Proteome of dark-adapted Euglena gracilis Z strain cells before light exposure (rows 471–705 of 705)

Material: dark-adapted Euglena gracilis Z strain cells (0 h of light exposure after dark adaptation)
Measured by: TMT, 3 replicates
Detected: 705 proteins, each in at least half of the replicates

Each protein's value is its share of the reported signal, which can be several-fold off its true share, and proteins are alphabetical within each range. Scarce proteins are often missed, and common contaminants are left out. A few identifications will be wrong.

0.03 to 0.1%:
Uroporphyrinogen decarboxylase (A0A1L3A403) from Euglena gracilis; Plastid uroporphyrinogen decarboxylase isoform 3 (A0A1L3A426) from Euglena gracilis; PCDUF4201 (A0A345VNP8) from Euglena gracilis; Chloroplast light-harvesting complex II protein Lhcbm5 (A4QPI2) from Euglena gracilis; Fatty acyl-CoA reductase (D7PN08) from Euglena gracilis; Protein kinase domain-containing protein (EGYM00163_1387); Serine/threonine-protein phosphatase 5 (EGYM00163_15427); TPR_REGION domain-containing protein (EGYM00163_18311); Uncharacterized protein (EGYM00163_21259); Guanine nucleotide-binding protein subunit beta-like protein (EGYM00163_21455); Uncharacterized protein (EGYM00163_21710); Formylglycinamide ribonucleotide amidotransferase (EGYM00163_23393); PPM-type phosphatase domain-containing protein (EGYM00163_25506).
Uncharacterized protein (EGYM00163_27093); Uncharacterized protein (EGYM00163_27845); Importin N-terminal domain-containing protein (EGYM00163_28642); PUM-HD domain-containing protein (EGYM00163_28644); Uncharacterized protein (EGYM00163_29072); Uncharacterized protein (EGYM00163_29639); Protein kinase domain-containing protein (EGYM00163_3079); Uncharacterized protein (EGYM00163_31305); PHB domain-containing protein (EGYM00163_31585); Fe-S_biosyn domain-containing protein (EGYM00163_31823); Uncharacterized protein (EGYM00163_32718); Uncharacterized protein (EGYM00163_36074); Uncharacterized protein (EGYM00163_36271).
Uncharacterized protein (EGYM00163_36627); UBA_e1_C domain-containing protein (EGYM00163_37407); CCT-beta (EGYM00163_38249); Uncharacterized protein (EGYM00163_40085); Uncharacterized protein (EGYM00163_41006); Uncharacterized protein (EGYM00163_41590); PCI domain-containing protein (EGYM00163_42530); Formyltetrahydrofolate synthetase (EGYM00163_43289); V-type proton ATPase subunit a (EGYM00163_45403); Protein kinase domain-containing protein (EGYM00163_45547); Kinesin-like protein (EGYM00163_45820); Clp R domain-containing protein (EGYM00163_47403); Uncharacterized protein (EGYM00163_48605).
Kinesin motor domain-containing protein (EGYM00163_48740); Uncharacterized protein (EGYM00163_49164); t-SNARE coiled-coil homology domain-containing protein (EGYM00163_50283); Uncharacterized protein (EGYM00163_50304); Uncharacterized protein (EGYM00163_50556); Uncharacterized protein (EGYM00163_50938); Protein phosphatase (EGYM00163_51541); Protein kinase domain-containing protein (EGYM00163_7187); Uncharacterized protein (EGYM00392_11560); AP complex subunit sigma (EGYM00392_1300); PHB domain-containing protein (EGYM00392_18052); PROTEASOME_ALPHA_1 domain-containing protein (EGYM00392_201); MHD domain-containing protein (EGYM00392_21543).
Serine/threonine-protein phosphatase (EGYM00392_22692); MIF4G domain-containing protein (EGYM00392_24821); AP complex subunit beta (EGYM00392_26643); Tr-type G domain-containing protein (EGYM00392_27433); Dihydroorotase (EGYM00392_28511); Serine hydroxymethyltransferase (EGYM00392_29963); 4Fe-4S ferredoxin-type domain-containing protein (EGYM00392_29972); RRM_1 domain-containing protein (EGYM00392_32693); Uncharacterized protein (EGYM00392_35411); Uncharacterized protein (EGYM00392_35582); XPGN domain-containing protein (EGYM00392_36387); Uncharacterized protein (EGYM00392_4201); Complex1_30kDa domain-containing protein (EGYM00392_42885).
ELFV_dehydrog_N domain-containing protein (EGYM00392_4476); NAD(P)-bd_dom domain-containing protein (EGYM00392_46323); Uncharacterized protein (EGYM00392_49891); Proteasome subunit beta (EGYM00392_52139); T-complex protein 1 subunit delta (EGYM00392_52612); 5-aminoimidazole-4-carboxamide ribonucleotide formyltransferase (EGYM00392_54668); Glucose-6-phosphate 1-dehydrogenase (EGYM00392_917); Protoporphyrinogen oxidase (F5BT23) from Euglena gracilis; Chloroplast light-harvesting complex I protein (Lhca7) from Euglena gracilis; Photoactivated adenylate cyclase subunit alpha (pacA) from Euglena gracilis; Cytochrome b6 (petB) from Euglena gracilis; Large ribosomal subunit protein uL2c (rpl2) from Euglena gracilis; 30S ribosomal protein S19, chloroplastic (rps19) from Euglena gracilis.

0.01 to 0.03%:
Glyceraldehyde-3-phosphate dehydrogenase (A0A0S3ITZ0) from Lepocinclis tripteris; Ornithine transcarbamylase (A0A142D9X6) from Euglena gracilis; Ribulose-1,5-bisphosphate carboxylase/oxygenase activase (A0A1B0UW92) from Euglena gracilis; Delta-aminolevulinic acid dehydratase (A0A1L3A3K8) from Euglena gracilis; Protoporphyrinogen oxidase (A0A1L3A3P7) from Euglena gracilis; Plastid uroporphyrinogen decarboxylase isoform 1 (A0A1L3A3Y5) from Euglena gracilis; ATP synthase subunit b, chloroplastic (atpF) from Euglena gracilis; Cytochrome c oxidase subunit 1 (CoI) from Euglena gracilis; Phytoene synthase (crtB) from Euglena gracilis; Geranylgeranyl pyrophosphate synthase (crtE) from Euglena gracilis; Proteasome subunit beta (EGYM00163_15148); EF-hand domain-containing protein (EGYM00163_15642); Protein kinase domain-containing protein (EGYM00163_18030); Arf-GAP domain-containing protein (EGYM00163_18416); SWIRM domain-containing protein (EGYM00163_18466); Carn_acyltransf domain-containing protein (EGYM00163_18766); WWE domain-containing protein (EGYM00163_19018); Prefoldin subunit 3 (EGYM00163_19511); Uncharacterized protein (EGYM00163_20569); ABC transporter domain-containing protein (EGYM00163_20958); Uncharacterized protein (EGYM00163_21803); N-acetyltransferase domain-containing protein (EGYM00163_24914); Threonine synthase (EGYM00163_25858); Uncharacterized protein (EGYM00163_26099).
Importin N-terminal domain-containing protein (EGYM00163_26336); Guanine nucleotide-binding protein subunit beta-like protein (EGYM00163_26450); Uncharacterized protein (EGYM00163_26867); Vac14_Fig4_bd domain-containing protein (EGYM00163_27290); Nop domain-containing protein (EGYM00163_28036); Uncharacterized protein (EGYM00163_28409); Vacuolar protein sorting-associated protein 29 (EGYM00163_3017); BBS1 domain-containing protein (EGYM00163_30401); CoA_binding domain-containing protein (EGYM00163_30723); Uncharacterized protein (EGYM00163_32551); BBSome complex member BBS5 (EGYM00163_33538); Acetyl-CoA carboxylase (EGYM00163_33705); Lipoyl synthase (EGYM00163_33957); Nucleolar GTP-binding protein 2 (EGYM00163_33971); Uncharacterized protein (EGYM00163_34216); Uncharacterized protein (EGYM00163_34737); AMPKBI domain-containing protein (EGYM00163_34957); Magnesium chelatase (EGYM00163_35698); Uncharacterized protein (EGYM00163_36102); Coronin (EGYM00163_37286); Dynamin-type G domain-containing protein (EGYM00163_37926); ATPase_AAA_core domain-containing protein (EGYM00163_38233); Aspartate-semialdehyde dehydrogenase (EGYM00163_38330); Myosin motor domain-containing protein (EGYM00163_39609).
PDZ domain-containing protein (EGYM00163_40195); Pyrophosphate--fructose 6-phosphate 1-phosphotransferase (EGYM00163_41578); Uncharacterized protein (EGYM00163_42103); AAA domain-containing protein (EGYM00163_42158); Ras-related protein Rab (EGYM00163_42376); Ribosome biogenesis regulatory protein (EGYM00163_42447); EGYM00163_42535; Enoyl-CoA hydratase (EGYM00163_42906); Uncharacterized protein (EGYM00163_43685); Uncharacterized protein (EGYM00163_43693); Uncharacterized protein (EGYM00163_43696); Uncharacterized protein (EGYM00163_43812); AAA domain-containing protein (EGYM00163_44379); Transmembrane 9 superfamily member (EGYM00163_45806); Uncharacterized protein (EGYM00163_45861); Uncharacterized protein (EGYM00163_46577); GAS domain-containing protein (EGYM00163_46911); Ribosomal_L2_C domain-containing protein (EGYM00163_46913); Phosphodiesterase (EGYM00163_47829); GFO_IDH_MocA domain-containing protein (EGYM00163_48493); Uncharacterized protein (EGYM00163_48584); Kinesin motor domain-containing protein (EGYM00163_48700); Kinesin-like protein (EGYM00163_4878); 3Beta_HSD domain-containing protein (EGYM00163_49053).
Importin N-terminal domain-containing protein (EGYM00163_49146); Uncharacterized protein (EGYM00163_49205); Uncharacterized protein (EGYM00163_49524); Glucose-6-phosphate isomerase (EGYM00163_49714); HMG_CoA_synt_N domain-containing protein (EGYM00163_49858); AIR synthase (EGYM00163_50240); Acetyl-coenzyme A synthetase (EGYM00163_50288); COP9 signalosome complex subunit 2 (EGYM00163_50611); Uncharacterized protein (EGYM00163_5428); HTH cro/C1-type domain-containing protein (EGYM00163_8377); MI domain-containing protein (EGYM00392_10430); CCT-eta (EGYM00392_10476); Uncharacterized protein (EGYM00392_1062); Protein kinase domain-containing protein (EGYM00392_11435); Uncharacterized protein (EGYM00392_12785); Leucyl-tRNA synthetase (EGYM00392_1305); MPN domain-containing protein (EGYM00392_15902); Uncharacterized protein (EGYM00392_15907); Uncharacterized protein (EGYM00392_16402); Uncharacterized protein (EGYM00392_16477); Uncharacterized protein (EGYM00392_17478); Uncharacterized protein (EGYM00392_17863); Aconitate hydratase (EGYM00392_18266); Uncharacterized protein (EGYM00392_18559).
Stress response protein NST1 (EGYM00392_18697); Protein-synthesizing GTPase (EGYM00392_19542); NFACT-R_1 domain-containing protein (EGYM00392_20603); Uncharacterized protein (EGYM00392_20716); Calponin-homology (CH) domain-containing protein (EGYM00392_22380); NmrA domain-containing protein (EGYM00392_22878); Asparagine synthase (glutamine-hydrolyzing) (EGYM00392_231); Peptide-methionine (R)-S-oxide reductase (EGYM00392_24347); Serine/threonine-protein phosphatase (EGYM00392_27928); Uncharacterized protein (EGYM00392_29184); Uncharacterized protein (EGYM00392_29706); ATPase_AAA_core domain-containing protein (EGYM00392_30162); Uncharacterized protein (EGYM00392_30291); Uncharacterized protein (EGYM00392_30586); CTP synthase (EGYM00392_313); TPR_REGION domain-containing protein (EGYM00392_31538); TPR_REGION domain-containing protein (EGYM00392_34288); Guanine nucleotide-binding protein subunit beta-like protein (EGYM00392_35084); Ribosome production factor 2 homolog (EGYM00392_37431); WD_REPEATS_REGION domain-containing protein (EGYM00392_39743); Uncharacterized protein (EGYM00392_39809); TPT domain-containing protein (EGYM00392_41771); RRM domain-containing protein (EGYM00392_42213); Protein kinase domain-containing protein (EGYM00392_42467).
5-methyltetrahydrofolate--homocysteine methyltransferase (EGYM00392_44446); Phosphoribosyl-AMP cyclohydrolase (EGYM00392_4625); S1 motif domain-containing protein (EGYM00392_51324); PUM-HD domain-containing protein (EGYM00392_51471); Tr-type G domain-containing protein (EGYM00392_56138); UTP--glucose-1-phosphate uridylyltransferase (EGYM00392_577); Pribosyltran_N domain-containing protein (EGYM00392_5929); Kinesin-like protein (EGYM00392_6427); Protein kinase domain-containing protein (EGYM00392_767); Uncharacterized protein (EGYM00392_7938); G-protein-coupled-receptor (GPRLE1) from Euglena gracilis; GTP cyclohydrolase 1 (P51597) from Euglena gracilis; Photosystem I P700 chlorophyll a apoprotein A1 (psaA) from Euglena gracilis; PSII 6.1 kDa protein (psbW) from Euglena gracilis; Large ribosomal subunit protein uL22c (rpl22) from Euglena gracilis; 30S ribosomal protein S4, chloroplastic (rps4) from Euglena gracilis; Multifunctional tryptophan-synthesizing enzyme (trpD) from Euglena gracilis; Diacylglycerol O-acyltransferase (WSD3) from Euglena gracilis; Diacylglycerol O-acyltransferase (WSD5) from Euglena gracilis.

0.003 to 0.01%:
5-aminolevulinate synthase (ALAS) from Euglena gracilis; ATP synthase epsilon chain, chloroplastic (atpE) from Euglena gracilis; Delta-8 fatty acid desaturase (EFD2) from Euglena gracilis; Ras-related protein Rab-21 (EGYM00163_21276) from Eutreptiella gymnastica; AP-2 complex subunit alpha (EGYM00163_31018) from Eutreptiella gymnastica; SMC hinge domain-containing protein (EGYM00163_33072) from Eutreptiella gymnastica; Uncharacterized protein (EGYM00163_34114) from Eutreptiella gymnastica; Uncharacterized protein (EGYM00163_42930) from Eutreptiella gymnastica; Uncharacterized protein (EGYM00163_43721) from Eutreptiella gymnastica; Uncharacterized protein (EGYM00163_45865) from Eutreptiella gymnastica; Aminopeptidase N (EGYM00163_47018) from Eutreptiella gymnastica; 3'-phosphate/5'-hydroxy nucleic acid ligase (EGYM00392_16338) from Eutreptiella gymnastica; TPR_REGION domain-containing protein (EGYM00392_28165) from Eutreptiella gymnastica; Uncharacterized protein (EGYM00392_3203) from Eutreptiella gymnastica.
SF3b1 domain-containing protein (EGYM00392_35218) from Eutreptiella gymnastica; Tr-type G domain-containing protein (EGYM00392_36415) from Eutreptiella gymnastica; Beta-1,3-glucan synthase (GSL1) from Euglena gracilis.

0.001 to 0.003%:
Uncharacterized protein (EGYM00163_12820).